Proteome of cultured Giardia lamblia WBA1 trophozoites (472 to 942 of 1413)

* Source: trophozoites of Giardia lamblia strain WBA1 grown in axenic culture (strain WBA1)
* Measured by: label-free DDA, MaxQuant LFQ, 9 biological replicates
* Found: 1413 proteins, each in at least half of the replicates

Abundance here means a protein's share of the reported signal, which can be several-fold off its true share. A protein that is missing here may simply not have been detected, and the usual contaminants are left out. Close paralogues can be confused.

472. GL50803_17432 — 220 ppm
473. GL50803_3042 — 220 ppm
474. GL50803_8044 — 220 ppm
475. GSB_17585 – Ankyrin repeat protein — 220 ppm
476. GL50803_17150 — 220 ppm
477. GL50803_15148 — 220 ppm
478. GL50803_8692 — 220 ppm
479. GSB_6133 – LSU ribosomal protein L29P — 220 ppm
480. GSB_11354 – Uncharacterized protein — 220 ppm
481. GSB_151784 – Uncharacterized protein — 210 ppm
482. GSB_5010 – Serine/threonine-protein phosphatase — 210 ppm
483. GL50803_91919 — 210 ppm
484. GL50803_5604 — 210 ppm
485. GL50803_14742 — 210 ppm
486. GSB_15953 – Serine/threonine-protein kinase NEK — 210 ppm
487. GL50803_5359 — 210 ppm
488. GL50803_4349 — 210 ppm
489. GL50803_8621 — 200 ppm
490. GL50803_9011 — 200 ppm
491. GL50803_112885 — 200 ppm
492. GL50803_112681 — 200 ppm
493. GL50803_9558 — 200 ppm
494. GL50803_14628 — 200 ppm
495. GL50803_11540 — 200 ppm
496. GL50803_10661 — 200 ppm
497. GL50803_8687 — 200 ppm
498. GSB_14568 – Serine/threonine-protein phosphatase — 200 ppm
499. GL50803_10577 — 200 ppm
500. GL50803_15215 — 200 ppm
501. GL50803_93294 — 200 ppm
502. GL50803_15218 — 190 ppm
503. GSB_16804 – Dynein heavy chain — 190 ppm
504. GL50803_14961 — 190 ppm
505. GL50803_16720 — 190 ppm
506. GL50803_16779 — 190 ppm
507. GL50803_13467 — 190 ppm
508. GL50803_11720 — 190 ppm
509. GL50803_8235 — 190 ppm
510. GSB_12981 – SSU ribosomal protein S7P — 190 ppm
511. GL50803_26199 — 190 ppm
512. GL50803_17482 — 190 ppm
513. GL50803_21118 — 190 ppm
514. GL50803_3256 — 190 ppm
515. GL50803_137703 — 180 ppm
516. GL50803_14660 — 180 ppm
517. GL50803_17255 — 180 ppm
518. GSB_15247 – Molecular chaperone, HSP90 family protein — 180 ppm
519. GL50803_17097 — 180 ppm
520. GL50803_14254 — 180 ppm
521. GSB_114246 – Obg-like ATPase 1 — 180 ppm
522. GL50803_8250 — 180 ppm
523. GL50803_86934 — 180 ppm
524. GSB_11342 – Uncharacterized protein — 180 ppm
525. GL50803_3595 — 170 ppm
526. GL50803_16363 — 170 ppm
527. GSB_7796 – Putative annexin repeat protein — 170 ppm
528. GSB_8496 – Small GTPase, Rho subfamily protein — 170 ppm
529. GL50803_11486 — 170 ppm
530. GL50803_11434 — 170 ppm
531. GL50803_3896 — 170 ppm
532. GL50803_8394 — 170 ppm
533. GSB_112076 – non-specific serine/threonine protein kinase — 170 ppm
534. GSB_15252 – Ubiquitin-conjugating enzyme E2 — 170 ppm
535. GL50803_9008 — 170 ppm
536. GL50803_16160 — 170 ppm
537. GL50803_8360 — 170 ppm
538. GL50803_14375 — 170 ppm
539. GL50803_137753 — 170 ppm
540. GL50803_1875 — 170 ppm
541. GL50803_16592 — 160 ppm
542. GL50803_91354 — 160 ppm
543. GL50803_6939 — 160 ppm
544. GL50803_10016 — 160 ppm
545. GL50803_13766 — 160 ppm
546. GL50803_9117 — 160 ppm
547. GSB_14404 – Protein phosphatase 2C — 160 ppm
548. GL50803_16468 — 160 ppm
549. GL50803_13273 — 150 ppm
550. GL50803_7188 — 150 ppm
551. GL50803_16833 — 150 ppm
552. GSB_14254 – Ankyrin repeat protein — 150 ppm
553. GL50803_17046 — 150 ppm
554. GL50803_6917 — 150 ppm
555. GL50803_14434 — 150 ppm
556. GL50803_4463 — 150 ppm
557. GL50803_16507 — 150 ppm
558. GL50803_33218 — 150 ppm
559. GSB_6744 — 150 ppm
560. GL50803_22291 — 150 ppm
561. GL50803_13998 — 150 ppm
562. GL50803_17224 — 150 ppm
563. GSB_11740 – Serine/threonine phosphatase, family 2C — 150 ppm
564. GL50803_8445 — 150 ppm
565. GL50803_93548 — 150 ppm
566. GL50803_17277 — 150 ppm
567. kin-13 – Kinesin-like protein KIN-13 — 150 ppm
568. GL50803_5258 — 150 ppm
569. GSB_14921 – Uncharacterized protein — 150 ppm
570. GSB_153048 – Dynein heavy chain — 140 ppm
571. GSB_7662 – RNase L inhibitor — 140 ppm
572. GL50803_16636 — 140 ppm
573. GL50803_29490 — 140 ppm
574. GSB_11495 – Rab GDP dissociation inhibitor — 140 ppm
575. GL50803_7323 — 140 ppm
576. GSB_14874 – Spindle assembly abnormal protein 6 N-terminal domain-containing protein — 140 ppm
577. GL50803_5375 — 140 ppm
578. GL50803_14311 — 140 ppm
579. GL50803_115066 — 140 ppm
580. GL50803_22677 — 140 ppm
581. GL50803_5643 — 140 ppm
582. GL50803_24425 — 140 ppm
583. GSB_17046 – Ankyrin repeat protein — 140 ppm
584. GSB_9011 – glycine--tRNA ligase — 140 ppm, detected in 8 of 9
585. GSB_16404 – Thioredoxin domain-containing protein — 140 ppm
586. GSB_17625 – Serine/threonine protein kinase — 140 ppm
587. GL50803_15397 — 140 ppm
588. GL50803_15918 — 140 ppm
589. GL50803_14963 — 140 ppm
590. GL50803_17096 — 140 ppm
591. GSB_102023 – Ankyrin repeat protein — 140 ppm
592. GSB_151370 – Vacuolar protein sorting-associated protein 29 — 140 ppm
593. GL50803_103855 — 140 ppm
594. GL50803_15228 — 140 ppm
595. GL50803_9508 — 130 ppm
596. GL50803_18470 — 130 ppm
597. GL50803_6920 — 130 ppm
598. GL50803_14983 — 130 ppm
599. GL50803_8245 — 130 ppm
600. GSB_16996 – Enkurin domain-containing protein — 130 ppm
601. GL50803_4266 — 130 ppm
602. GL50803_15446 — 130 ppm
603. GL50803_11129 — 130 ppm
604. GL50803_4156 — 130 ppm
605. GL50803_103059 — 120 ppm
606. GL50803_17476 — 120 ppm
607. GL50803_8917 — 120 ppm
608. GL50803_114626 — 120 ppm
609. GL50803_15247 — 120 ppm
610. GL50803_10423 — 120 ppm
611. GL50803_16234 — 120 ppm
612. GL50803_9196 — 120 ppm
613. GL50803_96460 — 120 ppm
614. GL50803_92645 — 120 ppm
615. GL50803_15953 — 120 ppm
616. GL50803_11311 — 120 ppm
617. GSB_8444 – Transporter, MFS superfamily protein — 120 ppm
618. GL50803_7953 – ATPase ASNA1 homolog — 120 ppm
619. GSB_150187 – Putative SUN domain protein — 120 ppm
620. GL50803_100955 — 120 ppm
621. GSB_15455 – Parkin co-regulated protein — 120 ppm
622. GSB_137695 – Serine/threonine protein kinase — 110 ppm
623. GL50803_16180 — 110 ppm
624. GSB_10698 – Phosphorylase B kinase gamma catalytic chain — 110 ppm
625. GL50803_1995 — 110 ppm
626. GL50803_8329 — 110 ppm
627. GL50803_7414 — 110 ppm
628. GSB_3861 – Alcohol dehydrogenase (NADP(+)) — 110 ppm
629. GL50803_113284 — 110 ppm
630. GSB_13998 – threonine--tRNA ligase — 110 ppm
631. GL50803_87058 — 110 ppm
632. GL50803_4383 — 110 ppm
633. GL50803_16967 — 110 ppm
634. GSB_114462 – ODAD1 central coiled coil region domain-containing protein — 110 ppm
635. GL50803_137603 — 110 ppm
636. GL50803_9899 — 110 ppm
637. GL50803_4692 — 110 ppm, detected in 7 of 9
638. GL50803_3678 — 110 ppm
639. GSB_16967 – Serine/threonine-protein kinase NEK — 110 ppm
640. GL50803_16279 — 110 ppm
641. GL50803_22543 — 110 ppm
642. GL50803_87446 — 110 ppm
643. GL50803_6304 — 110 ppm
644. GSB_4852 – Uncharacterized protein — 110 ppm
645. GSB_17255 – Uncharacterized protein — 100 ppm
646. GSB_152759 – Uncharacterized protein — 100 ppm
647. GL50803_8727 — 100 ppm
648. GL50803_13651 — 100 ppm
649. GSB_8528 – Uncharacterized protein — 100 ppm
650. GL50803_3538 — 100 ppm
651. GL50803_2562 — 100 ppm
652. GL50803_16924 — 100 ppm
653. GL50803_91220 — 100 ppm
654. GL50803_41512 — 100 ppm
655. GL50803_3978 — 100 ppm
656. GL50803_17000 — 100 ppm
657. GL50803_14135 — 100 ppm
658. GL50803_16443 — 100 ppm
659. GL50803_10538 — 100 ppm
660. GL50803_10778 — 100 ppm
661. GL50803_4039 — 100 ppm
662. GL50803_135886 — 100 ppm
663. GL50803_14460 — 99 ppm
664. GSB_6564 – DNA sliding clamp PCNA — 99 ppm
665. GL50803_16731 — 98 ppm
666. GSB_5744 – Sec61 alpha subunit — 98 ppm
667. GL50803_14213 — 98 ppm
668. GSB_152761 – Serine/threonine protein kinase — 98 ppm, detected in 8 of 9
669. GL50803_16721 — 98 ppm
670. GL50803_2198 — 97 ppm
671. GL50803_114671 — 97 ppm
672. GSB_9558 – Small GTPase, Rab family domain protein — 97 ppm
673. GSB_15832 – Aminoacyl-histidine dipeptidase — 96 ppm
674. GL50803_6680 — 96 ppm
675. GL50803_15376 — 96 ppm
676. GL50803_24947 — 96 ppm
677. GSB_13651 – Uncharacterized protein — 96 ppm
678. GL50803_10708 — 95 ppm
679. GL50803_14584 — 95 ppm
680. GL50803_2452 — 95 ppm
681. GL50803_9421 — 94 ppm
682. GSB_154285 – Ankyrin repeat protein — 94 ppm
683. GL50803_4079 — 94 ppm
684. GL50803_3934 — 93 ppm
685. GSB_40496 – Dynein heavy chain — 93 ppm
686. GSB_151658 – Uncharacterized protein — 93 ppm
687. GL50803_8367 — 92 ppm
688. GL50803_9276 — 92 ppm
689. GL50803_14017 — 92 ppm
690. GSB_2622 – MORN domain protein — 92 ppm
691. GL50803_16404 — 92 ppm
692. GSB_152367 – Putative ankyrin repeat protein — 91 ppm
693. GSB_14859 – Ankyrin repeat protein — 91 ppm
694. GSB_9894 – EF-hand domain-containing protein — 91 ppm
695. GL50803_17483 — 91 ppm
696. GL50803_13756 — 90 ppm
697. GL50803_12162 — 90 ppm
698. GL50803_25238 — 90 ppm
699. GSB_115052 – ABC-type metal ion transporter — 90 ppm
700. GL50803_17558 — 89 ppm
701. GL50803_8682 — 89 ppm
702. GL50803_91398 — 89 ppm
703. GL50803_100906 — 89 ppm
704. GL50803_15871 — 89 ppm
705. GL50803_7207 — 89 ppm
706. GSB_16200 – Putative GTPase,TGS domain protein — 88 ppm
707. GL50803_10698 — 88 ppm
708. GL50803_17190 — 87 ppm
709. GL50803_16312 — 87 ppm
710. GL50803_101339 — 86 ppm
711. GL50803_88369 — 86 ppm
712. GSB_8037 – cyclin-dependent kinase — 86 ppm
713. GL50803_87261 — 86 ppm
714. GL50803_29307 — 86 ppm
715. GL50803_14481 — 86 ppm
716. GL50803_112076 — 85 ppm
717. GSB_151461 – Putative Roadblock/LC7 domain protein — 85 ppm
718. GSB_7537 – Casein kinase I — 85 ppm
719. GL50803_112518 — 84 ppm
720. GL50803_11684 — 84 ppm
721. GSB_4357 – Polynucleotide 3'-phosphatase / Polynucleotide 5'-hydroxy-kinase — 84 ppm
722. GL50803_103807 — 84 ppm
723. GL50803_2970 — 84 ppm
724. GSB_17411 – T-complex protein 1 subunit gamma — 83 ppm
725. GL50803_35428 — 83 ppm
726. GSB_3978 – Ubiquitin-conjugating enzyme E2 — 83 ppm
727. GL50803_16811 — 82 ppm
728. GL50803_7007 — 82 ppm
729. GL50803_12999 — 82 ppm
730. GL50803_11034 — 82 ppm
731. GSB_17254 – Phosphoglucomutase / Phosphomannomutase — 81 ppm
732. GL50803_22808 — 81 ppm
733. GSB_113673 – EF-hand domain-containing protein — 81 ppm, detected in 6 of 9
734. GSB_113284 – Ankyrin repeat protein — 81 ppm, detected in 8 of 9
735. GSB_112112 – Chromosome segregation protein SMC — 81 ppm
736. GSB_13350 – Alcohol dehydrogenase / Acetaldehyde dehydrogenase — 80 ppm
737. GL50803_4059 — 80 ppm
738. GSB_10885 – 4-alpha-glucanotransferase / Amylo-alpha-1,6-glucosidase — 80 ppm
739. GL50803_93551 — 79 ppm
740. GL50803_137698 — 79 ppm
741. GL50803_2834 — 79 ppm
742. GL50803_10893 — 78 ppm
743. GL50803_16567 — 78 ppm
744. GL50803_33660 — 78 ppm
745. GL50803_33685 — 78 ppm
746. GL50803_6896 — 77 ppm
747. GL50803_11287 — 77 ppm
748. GL50803_20195 — 77 ppm
749. GL50803_97219 — 76 ppm
750. GL50803_16760 — 76 ppm
751. GL50803_10881 — 75 ppm
752. GL50803_8189 — 75 ppm
753. GL50803_23492 — 75 ppm
754. GL50803_16318 — 75 ppm
755. GL50803_9824 — 75 ppm
756. GL50803_112557 — 75 ppm
757. GL50803_90710 — 74 ppm
758. GL50803_91348 — 74 ppm
759. GSB_150520 – 4-alpha-glucanotransferase — 74 ppm
760. GL50803_16521 — 74 ppm
761. GL50803_86761 — 73 ppm
762. GSB_16926 – Uncharacterized protein — 73 ppm, detected in 7 of 9
763. GL50803_8854 — 73 ppm
764. GL50803_9593 — 73 ppm
765. GL50803_9148 — 72 ppm
766. GL50803_10843 — 72 ppm
767. GL50803_101832 — 72 ppm
768. GL50803_94117 — 72 ppm
769. GL50803_15099 — 72 ppm
770. GL50803_8426 — 72 ppm
771. GL50803_13127 — 72 ppm
772. GL50803_14856 — 71 ppm
773. GL50803_7309 — 71 ppm
774. GL50803_17106 — 71 ppm
775. GSB_8559 – V-type proton ATPase proteolipid subunit — 71 ppm
776. GL50803_16795 — 71 ppm
777. GL50803_5489 — 71 ppm
778. GL50803_16477 — 71 ppm
779. GL50803_15538 — 71 ppm
780. GSB_10661 – Ubiquitin-like 1-activating enzyme E1A — 70 ppm
781. GSB_16412 – 105/110 kDa heat shock protein, nucleotide-binding domain — 70 ppm
782. GL50803_24451 — 70 ppm
783. GSB_11165 – Ankyrin repeat protein — 70 ppm
784. GL50803_23888 — 69 ppm
785. GL50803_16596 — 68 ppm
786. GL50803_11713 — 68 ppm
787. GSB_13372 – Cilia- and flagella-associated protein 45 — 68 ppm
788. GSB_150094 – C4 group specific protein — 67 ppm
789. GL50803_11436 — 67 ppm
790. GSB_5659 – methionine adenosyltransferase — 66 ppm
791. GL50803_114246 — 66 ppm
792. GL50803_27614 — 66 ppm
793. GL50803_2098 — 66 ppm
794. GL50803_16522 — 66 ppm
795. GL50803_111950 — 65 ppm
796. GSB_10858 – MYG1 protein — 65 ppm
797. GL50803_86600 — 65 ppm
798. GL50803_7422 — 64 ppm
799. GL50803_9349 — 64 ppm
800. GL50803_15514 — 63 ppm
801. GL50803_16328 — 63 ppm
802. GL50803_34684 — 63 ppm
803. GSB_4079 – Serine/threonine-protein phosphatase 2A 55 kDa regulatory subunit B — 63 ppm
804. GL50803_7522 — 63 ppm
805. GL50803_10608 — 62 ppm
806. GL50803_5890 — 62 ppm
807. GL50803_11105 — 62 ppm
808. GSB_151348 – Coiled-coil protein — 62 ppm
809. GL50803_14704 — 61 ppm
810. GL50803_137684 — 61 ppm
811. GL50803_17069 — 61 ppm
812. GL50803_7030 — 61 ppm
813. GSB_14606 — 61 ppm
814. GSB_8426 – Radial spokehead-like protein — 61 ppm
815. GSB_27310 – Putative TPR repeat family protein — 60 ppm
816. GL50803_4767 — 60 ppm
817. GSB_14497 – 26S Proteasome core subunit-alpha-7 — 60 ppm
818. GL50803_11884 — 60 ppm
819. GSB_2661 — 59 ppm
820. GL50803_14200 — 59 ppm
821. GL50803_8444 — 59 ppm
822. GL50803_21201 — 59 ppm
823. GL50803_9751 — 59 ppm
824. GL50803_91643 — 59 ppm
825. GL50803_15460 — 59 ppm
826. GL50803_15035 — 58 ppm, detected in 8 of 9
827. GSB_154137 – Uncharacterized protein — 58 ppm, detected in 8 of 9
828. GL50803_7593 — 58 ppm
829. GSB_152605 – SIR2 family protein — 58 ppm
830. GL50803_13269 — 58 ppm
831. GL50803_113133 — 58 ppm
832. GSB_112885 – adenine phosphoribosyltransferase — 57 ppm
833. GSB_6304 – Hydrogenase-1 — 57 ppm
834. GL50803_13904 — 57 ppm
835. GL50803_14800 — 57 ppm
836. GSB_150245 – Transporter, MFS superfamily protein — 57 ppm
837. GSB_16745 – Ankyrin repeat protein — 57 ppm
838. GSB_137712 – MSP domain-containing protein — 57 ppm, detected in 8 of 9
839. GSB_14270 – Dynein light chain roadblock — 57 ppm
840. GL50803_137606 — 57 ppm, detected in 7 of 9
841. GL50803_15549 — 57 ppm
842. GL50803_8978 — 57 ppm
843. GL50803_16804 — 56 ppm
844. GL50803_4026 — 56 ppm
845. GSB_104031 – Glycogen — 56 ppm
846. GSB_11867 – RIB43A family protein — 56 ppm
847. GL50803_2825 — 56 ppm
848. GL50803_15495 — 56 ppm
849. GL50803_12223 — 56 ppm
850. GL50803_33689 — 55 ppm
851. GSB_4149 – Hom-end-associated Hint domain-containing protein — 55 ppm
852. GL50803_95593 — 55 ppm
853. GL50803_94658 — 55 ppm
854. GL50803_114201 — 55 ppm, detected in 6 of 9
855. GL50803_10341 — 54 ppm
856. GL50803_10858 — 54 ppm
857. GSB_151276 – Ankyrin repeat protein — 54 ppm, detected in 8 of 9
858. GSB_112063 – Transporter, MFS superfamily protein — 54 ppm, detected in 8 of 9
859. GL50803_114469 — 54 ppm
860. GL50803_40067 — 54 ppm
861. GSB_16504 – Uncharacterized protein — 54 ppm
862. GL50803_8770 — 54 ppm
863. GL50803_101326 — 54 ppm
864. GL50803_9270 — 53 ppm
865. GSB_152972 – Uncharacterized protein — 53 ppm
866. GL50803_4912 — 53 ppm
867. GL50803_8152 — 53 ppm
868. GL50803_17430 — 53 ppm
869. GL50803_11953 — 53 ppm
870. GL50803_2732 — 53 ppm
871. GL50803_87926 — 53 ppm
872. GL50803_16034 — 53 ppm
873. GL50803_10969 — 52 ppm
874. GSB_10167 – Chromosome segregation protein SMC — 52 ppm
875. GSB_152721 – Protein kinase NEK family protein — 52 ppm
876. GL50803_4590 — 52 ppm
877. GL50803_40496 — 52 ppm
878. GL50803_29147 — 52 ppm
879. GL50803_17625 — 52 ppm
880. GSB_11554 – non-specific serine/threonine protein kinase — 51 ppm, detected in 7 of 9
881. GSB_104866 – CFA20 domain-containing protein — 51 ppm
882. GL50803_7556 — 51 ppm
883. GL50803_102023 — 51 ppm
884. GL50803_9058 — 51 ppm
885. GL50803_15956 — 51 ppm
886. GSB_15090 – L-serine dehydratase — 51 ppm
887. GL50803_17165 — 50 ppm
888. GL50803_6933 — 50 ppm
889. GL50803_14921 — 50 ppm
890. GL50803_17579 — 50 ppm
891. GL50803_16478 — 50 ppm
892. GL50803_15310 — 50 ppm
893. GSB_13000 – Vacuolar ATP synthase subunit d — 49 ppm
894. GL50803_4507 — 49 ppm
895. GL50803_112112 — 49 ppm
896. GL50803_10299 — 49 ppm
897. GL50803_16595 — 49 ppm
898. GL50803_16926 — 49 ppm
899. GSB_150242 – Putative Kelch domain protein — 48 ppm
900. GL50803_10609 — 48 ppm
901. GL50803_10013 — 48 ppm
902. GSB_114937 – non-specific serine/threonine protein kinase — 48 ppm
903. GSB_12949 – Proteasome subunit beta — 48 ppm
904. GL50803_14971 — 48 ppm
905. GL50803_15574 — 48 ppm
906. GL50803_6617 — 48 ppm
907. GL50803_15483 — 48 ppm
908. GL50803_3746 — 47 ppm
909. GSB_16891 – U2A'/phosphoprotein 32 family A C-terminal domain-containing protein — 47 ppm
910. GL50803_10868 — 47 ppm
911. GL50803_9503 — 47 ppm
912. GL50803_8587 — 46 ppm
913. GSB_5328 – AP complex subunit sigma — 46 ppm
914. GSB_96670 – Sodium or proton/potassium antiporter, ATPase alpha subunit — 46 ppm
915. GSB_21331 – ATP-dependent 26S proteasome regulatory subunit — 46 ppm
916. GSB_152804 – Uncharacterized protein — 46 ppm
917. GL50803_24194 — 46 ppm
918. GL50803_4236 — 46 ppm
919. GL50803_2053 — 46 ppm
920. GL50803_21411 — 46 ppm
921. GL50803_24279 — 45 ppm
922. GL50803_17586 — 45 ppm
923. GSB_151030 – Ankyrin repeat protein — 45 ppm
924. GSB_152307 – Ankyrin repeat protein — 45 ppm
925. GL50803_3209 — 45 ppm
926. GL50803_8405 — 45 ppm
927. GL50803_12105 — 45 ppm
928. GL50803_4204 — 45 ppm
929. GL50803_14606 — 45 ppm
930. GL50803_103437 — 45 ppm
931. GL50803_88735 — 44 ppm
932. GL50803_86815 — 44 ppm
933. GL50803_14573 — 44 ppm
934. GL50803_14583 — 44 ppm
935. GL50803_10527 — 44 ppm
936. GSB_86815 – Uncharacterized protein — 44 ppm
937. GL50803_15270 — 44 ppm
938. GSB_11364 – Serine/threonine protein kinase — 44 ppm
939. GSB_150083 – Variant-specific surface protein — 44 ppm
940. GSB_153947 – Putative YjgF, YER057c, UK114 family protein — 43 ppm
941. GL50803_5785 — 43 ppm
942. GSB_87058 – V-type proton ATPase subunit C — 43 ppm